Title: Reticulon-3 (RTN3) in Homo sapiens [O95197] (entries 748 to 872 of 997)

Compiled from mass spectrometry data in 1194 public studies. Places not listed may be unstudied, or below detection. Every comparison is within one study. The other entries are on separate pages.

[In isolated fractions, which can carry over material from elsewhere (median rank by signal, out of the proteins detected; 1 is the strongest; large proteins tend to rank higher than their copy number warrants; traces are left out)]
* IMR-5 cells, plasma membrane — no. 870 of 4500 (1 study)
* cerebral cortex, microvessels — no. 1000 of 6100 (1 study)
* kidney tubulointerstitium, cellular fraction — no. 590 of 2000 (1 study)
* MRC-5 cells, membranes — no. 710 of 2800 (1 study)
* nasal epithelial cells, mucus — no. 860 of 4000 (1 study)
* angular gyrus, Sarkosyl-soluble fraction — no. 870 of 4000 (1 study)
* fibroblasts, organelles — no. 1100 of 6700 (1 study)
* HCT116 cells, nucleus — no. 970 of 4700 (1 study)
* fibroblasts, organelles (Homo sapiens with Murine respirovirus) — no. 1200 of 6700 (1 study)
* neuroblastoma xenograft, plasma membrane — no. 940 of 4300 (1 study)
* HEK293F cells, cytoplasm — no. 1100 of 5700 (1 study)
* bronchial epithelial cells, mucus — no. 930 of 4000 (1 study)
* ascites, extracellular vesicles — no. 820 of 2900 (1 study)
* angular gyrus, sarkosyl-insoluble fraction — no. 1300 of 7500 (1 study)
* kidney organoids, cellular fraction — no. 1000 of 4100 (1 study)
* SH-SY5Y cells, plasma membrane — no. 1100 of 4600 (1 study)
* HEK293 cells, nucleoplasm — no. 1100 of 4000 (1 study)
* Huh7 cells, cytoplasm — no. 1300 of 5700 (1 study)
* metastatic melanoma tissue, extracellular vesicles — no. 1400 of 6000 (1 study)
* NGP cells, plasma membrane — no. 1400 of 5500 (1 study)
* SK-N-BE(2)-C cells, plasma membrane — no. 1400 of 4900 (1 study)
* IMR-90 cells, insoluble fraction — no. 1800 of 7300 (1 study)
* fibroblasts, nucleus (Homo sapiens with Murine respirovirus) — no. 1800 of 6600 (1 study)
* fibroblasts, nucleus — no. 1800 of 6600 (1 study)
* HEK293T cells, microsomes — no. 1800 of 6400 (1 study)

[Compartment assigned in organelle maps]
* endoplasmic reticulum — liver, HEK293 cells, SGBS adipocytes, iNeurons
* Golgi apparatus, including endosome and lysosome — MCF7 cells, NCI-H322 cells, U251 cells

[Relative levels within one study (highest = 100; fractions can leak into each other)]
* bone cancer cell lines 100, endometrium cancer cell lines 60, prostate cancer cell lines 57, soft tissue cancer cell lines 57, down to skin cancer cell lines 33
* HCC1187 cells 100, HCC70 cells 99, HCC1937 cells 82, BT-549 cells 73, down to HCC1569 cells 42
* HCC1419 cells 100, T47D cells 55, HCC38 cells 55, MCF7 cells 54, down to CAL-51 cells 41
* cortical neurons 100, neural progenitor cells 67, induced pluripotent stem cells 41
* hepatocytes 100, hepatic stellate cells 98, Kupffer cells 95, liver sinusoidal endothelial cells 43
* HL-60 cells 100, SET-2 cells 90, PLB-985 cells 89, SKM-1 cells 70, down to KG-1 cells 17
* RPMI-7951 cells 100, SK-MEL-1 cells 66, G-361 cells 46, SK-MEL-3 cells 40, down to A375 cells 30
* RPMI-8402 cells 100, NALM-6 cells 73, COG-LL-332h cells 67, COG-LL-319h cells 67, down to ALL-PO cells 22
* embryonic stem cells 100, foreskin fibroblasts 97, 2102Ep cells 46
* SK-N-AS cells 100, Jurkat cells 74, HEK293T cells 63, CAL-33 cells 46
* pelvis 100, vertebra 36, skull 34
* adipocytes 100, white adipose tissue 49, stromal vascular fraction 38
* RPE1 cells 100, U2OS cells 81, HEK293T cells 69, HCT116 cells 39
* PLC/PRF/5 cells 100, PH5CH hepatocytes 94, HLF cells 93, Hep3B cells 86, down to HepG2 cells 32
* K562 cells 100, NCI-H1975 cells 96, LPS141 cells 92, BLM cells 80, down to Jurkat cells 40
* HPAC cells 100, SW1990 cells 29, PANC-1 cells 19, Panc 10.05 cells 6, down to AsPC-1 cells 4
* PLC/PRF/5 cells 100, PH5CH cells 93, HLF cells 93, Hep3B cells 87, down to HepG2 cells 32
* GIN31 cells 100, astrocytes 88, GIN28 cells 61, GIN8 cells 50
* CaOV3 cells 100, KURAMOCHI cells 90, SK-OV-3 cells 68, IGROV1 cells 55, down to A2780 cells 35
* fractions of neural stem cells: cytosol 100, whole 95, nucleus 44
* T47D cells mitochondria 100, MDA-MB-231 cells mitochondria 45, MCF-12F cells mitochondria 28
* fractions of HEK293T cells: REEP5-positive ER membrane vesicles 100, microsomes 8, whole 4
* fractions of HEK293T cells: SEC61b-positive ER membrane vesicles 100, microsomes 10, whole 4
* fractions of MDA-MB-231 cells: blebbisomes 100, large extracellular vesicles 100, motile vesicles 76, small extracellular vesicles 21

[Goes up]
* PeS-9 (4 µM, 48 h) vs DMSO vehicle [human 22Rv1 prostate cancer cells]: 1.8-fold (n=3)
* 3D culture vs 2D adherent culture, control shGFP cells [human A673 Ewing sarcoma cells]: 1.4-fold (n=3)
* osteogenic induction for 14 days vs growth medium (day 0), mock control cells [human ASC/TERT1 adipose-derived mesenchymal stem cells carrying an empty vector]: 2.4-fold (n=3)
* EBV infection (4 days) vs uninfected [primary B cells isolated from human peripheral blood and cultured]: 2.6-fold (n=3)
* EBV infection (7 days) vs uninfected [primary B cells isolated from human peripheral blood and cultured]: 3-fold (n=3)
* EBV infection (14 days) vs uninfected [primary B cells isolated from human peripheral blood and cultured]: 3.4-fold (n=3)
* EBV infection (28 days) vs uninfected [primary B cells isolated from human peripheral blood and cultured]: 3.4-fold (n=3)
* 24 h after induction vs uninduced, both DMSO vehicle [chromatin fraction of human BLaER1 cells]: 1.6-fold (n=3)
* RS-35d (20 µM, 24 h) vs DMSO vehicle [human BxPC-3 pancreatic ductal adenocarcinoma cells]: 1.8-fold (n=3)
* day 43 vs day 0 of differentiation [human cerebral organoids derived from stem cells]: 1.3-fold (n=4)
* day 70 vs day 0 of differentiation [human cerebral organoids derived from stem cells]: 1.8-fold (n=4)
* day 120 vs day 0 of differentiation [human cerebral organoids derived from stem cells]: 1.9-fold (n=4)
* differentiated cells vs stem cells [differentiated epithelial cells of human colon organoids grown in vitro vs stem cells of human colon organoids grown in vitro]: 1.6-fold (n=3)
* cortical organoids (IDMA medium) vs undifferentiated iPSCs [10-week cortical organoids differentiated from human induced pluripotent stem cells vs human induced pluripotent stem cells (UCLiOO017-A-1 line)]: 7.3-fold (n=3)
* cortical organoids (BrainPhys medium) vs undifferentiated iPSCs [10-week cortical organoids differentiated from human induced pluripotent stem cells vs human induced pluripotent stem cells (UCLiOO017-A-1 line)]: 5.8-fold (n=3)
* omipalisib vs DMSO [CT5-3hTERT cancer-associated fibroblast spheroids]: 1.9-fold (n=3)
* 14 days of differentiation (PBS) vs undifferentiated [human neural stem cells differentiated in culture for 14 days vs human neural stem cells in culture]: 3.5-fold (n=3)
* 30 days of differentiation vs undifferentiated stem cells [human neocortex-derived neuroepithelial stem cell cultures]: 4-fold (n=3)
* 60 days of differentiation vs undifferentiated stem cells [human neocortex-derived neuroepithelial stem cell cultures]: 3-fold (n=3)
* 90 days of differentiation vs undifferentiated stem cells [human neocortex-derived neuroepithelial stem cell cultures]: 3.9-fold (n=3)
* 120 days of differentiation vs undifferentiated stem cells [human neocortex-derived neuroepithelial stem cell cultures]: 1.9-fold (n=2)
* rosiglitazone vs solvent control [adipocytes differentiated in culture from stromal vascular fraction cells of human subcutaneous adipose tissue]: 4.7-fold (n=7)
* 5 µM FRB44 vs untreated [patient-derived GNS166 glioma stem cells cultured as adherent neural stem cell cultures]: 1.6-fold (n=4)
* MRPS27 knockout vs wild type [human HEK293 cells]: 1.6-fold (n=4)
* hypoxia (1% O2, 1 week) vs normoxia (21% O2) [human HEK293 wild-type cells]: 1.9-fold (n=3)
* MG132 vs DMSO in cysteine-free medium [human HEK293T cells]: 2.1-fold (n=4)
* MLN4924 vs DMSO in cysteine-free medium [human HEK293T cells]: 2.5-fold (n=4)
* 14 days on 3D PDMS scaffolds vs day 0 [CD34-positive hematopoietic stem cells from mobilized peripheral blood of healthy donors, expanded in vitro]: 1.6-fold (n=4)
* high-dose deoxynivalenol vs DMSO vehicle [differentiated human HepaRG hepatocyte-like cells]: 3.1-fold (n=4)
* HCMV infection (72 h) vs mock, in wild-type cells [human HFF-1 foreskin fibroblasts]: 1.6-fold (n=4)
* HCMV infection (48 h) vs mock, in ZAP knockout cells [human HFF-1 foreskin fibroblasts]: 1.6-fold (n=4)
* vaccinia virus infection (18 h) vs mock [human HFFF-TERT fibroblasts, cell-surface glycoprotein enrichment]: 1.8-fold (n=2)
* day 7 vs day 0 of differentiation [human imBMEP-A immortalized bone marrow erythroid progenitor cells]: 1.6-fold (n=8)
* PHLDA1 silencing vs control shRNA [human IMR-32 neuroblastoma cells stably transduced with shRNA lentivirus]: 1.5-fold (n=5)
* replicative senescent vs proliferative, both ATP-supplemented [NP-40-insoluble fraction of human IMR90 lung fibroblasts]: 1.7-fold (n=4)
* Ngn2-induced neurons (18 days) vs hiPSCs [human hiPSC-derived Ngn2-induced neurons vs human hiPSCs]: 9.1-fold (n=2)
* day 12 vs day 0 of neuronal differentiation [H9 human embryonic stem cells differentiating into induced neurons by NGN2 induction]: 1.5-fold (n=2)
* 9 days of differentiation vs undifferentiated iPSCs [human iPSC-derived NGN2-induced glial-free excitatory neurons (igNeurons) differentiated from iPSCs]: 2.2-fold (n=3)
* day 40 neurons vs undifferentiated iPSCs [human iPSC-derived NGN2-induced glial-free excitatory neurons (igNeurons) differentiated from iPSCs]: 2-fold (n=3)
* day 7 of neuronal induction vs undifferentiated iPSCs [human iPSC-derived cells carrying doxycycline-inducible NGN2, cultured feeder-free]: 2.6-fold (n=3)
* day 14 of neuronal induction vs undifferentiated iPSCs [human iPSC-derived cells carrying doxycycline-inducible NGN2, cultured feeder-free]: 3.2-fold (n=3)
* HTT antisense oligonucleotide vs non-targeting control antisense oligonucleotide [human iPSC-derived cortical neurons]: 3.5-fold (n=5)
* day 7 of neuronal differentiation vs undifferentiated iPSCs [human KOLF2.1J iPSCs differentiated into neurons in culture]: 5.3-fold (n=5)
* day 10 of neuronal differentiation vs undifferentiated iPSCs [human KOLF2.1J iPSCs differentiated into neurons in culture]: 6.7-fold (n=5)
* day 14 of neuronal differentiation vs undifferentiated iPSCs [human KOLF2.1J iPSCs differentiated into neurons in culture]: 6.4-fold (n=5)
* day 21 of neuronal differentiation vs undifferentiated iPSCs [human KOLF2.1J iPSCs differentiated into neurons in culture]: 8.1-fold (n=5)
* day 28 of neuronal differentiation vs undifferentiated iPSCs [human KOLF2.1J iPSCs differentiated into neurons in culture]: 8.4-fold (n=5)
* day 5 vs day 0 of doxycycline-induced NGN3 differentiation [human NGN3-inducible iPSC-derived neurons (NGN3m line) differentiated in culture]: 2.4-fold (n=3)
* day 5 vs day 3 of doxycycline-induced NGN3 differentiation [human NGN3-inducible iPSC-derived neurons (NGN3m line) differentiated in culture]: 1.8-fold (n=3)
* day 4 of differentiation vs day 0 iPSCs [human Ff-I01 iPSCs differentiated into hepatocyte-like cells in 2D culture]: 1.5-fold (n=2)
* day 21 of differentiation vs day 0 iPSCs [human Ff-I01 iPSCs differentiated into hepatocyte-like cells in 2D culture]: 1.4-fold (n=3)
* chronic BRAF-inhibitor resistant vs parental, both DMSO-treated [human K029A melanoma cells]: 1.8-fold (n=3)
* differentiation day 4 (96 h) vs proliferating myoblasts (day -1) [immortalized human KM155C25 skeletal muscle satellite cells]: 1.5-fold (n=3)
* apalutamide-resistant vs parental [human LNCaP prostate cancer cells grown as 3D organoids in matrix]: 1.9-fold (n=4)
* day 15 of differentiation vs day 0, wild type [human LUHMES cells differentiated towards neurons in culture]: 3.4-fold (n=3)
* CL1-5 cell line vs CL1-0 cell line [membrane proteins from human lung adenocarcinoma cell lines]: 4.7-fold (n=3)
* large cell carcinoma vs adenocarcinoma [early-stage non-small cell lung cancer tumours]: 1.4-fold (n=22)
* large cell neuroendocrine carcinoma vs adenocarcinoma [early-stage non-small cell lung cancer tumours]: 1.3-fold (n=10)
* TGF-β1 (10 days) vs untreated [human MCF10A cells]: 2.2-fold (n=2)
* co-culture with neural progenitor cells vs spheroids alone [human MCF-7 breast cancer cells FACS-sorted from 3D spheroids]: 1.4-fold (n=4)
* hypoxia (1% O2) vs normoxia [mitochondria isolated from human MCF-7 cells]: 7.2-fold
* palbociclib (7 days) vs DMSO, in serum-containing medium [human MDA-MB-231 breast cancer cells]: 1.5-fold (n=2)
* palbociclib (7 days) vs DMSO, serum-free medium for the last 24 h [human MDA-MB-231 breast cancer cells]: 1.3-fold (n=3)
* Melbourne Medium vs conventional DMEM, both in 2D culture [human MDA-MB-231 breast cancer cells]: 1.7-fold (n=4)
* differentiation time point 10 vs time point 1 [human iPSC-derived patterned motor neurons]: 3.8-fold (n=2)
* 3D neurosphere culture vs 2D monolayer culture [iPSC-derived neural stem cells from human donors]: 1.9-fold (n=5)
* day 21 neural stem cells vs day 0 iPSCs [3D neural stem cell spheroids derived from human SBAD2 iPSCs by neural induction vs human SBAD2 induced pluripotent stem cells]: 1.6-fold (n=5)
* doxycycline-induced CDS2 knockout vs DMSO vehicle [human OMM2.5 uveal melanoma cells expressing Cas9 with a doxycycline-inducible CDS2 sgRNA]: 1.4-fold (n=3)
* sotorasib (3 days) vs DMSO [human pancreatic ductal adenocarcinoma cells]: 4.1-fold (n=3)
* JWJ-01-306 (3 days) vs DMSO [human pancreatic ductal adenocarcinoma cells]: 5.9-fold (n=3)
* 500 nM brequinar (7 days) vs DMSO [human PaTu-8902 pancreatic cancer cells]: 1.3-fold (n=3)
* 5 uM brequinar (7 days) vs DMSO [human PaTu-8902 pancreatic cancer cells]: 1.5-fold (n=3)
* 5 uM brequinar (24 h) vs DMSO [human PaTu-8988T pancreatic cancer cells]: 1.4-fold (n=3)
* day 3 vs day 0 of neuronal induction, 2D culture [human ReNcell neural stem cells differentiated into neurons]: 1.8-fold (n=2)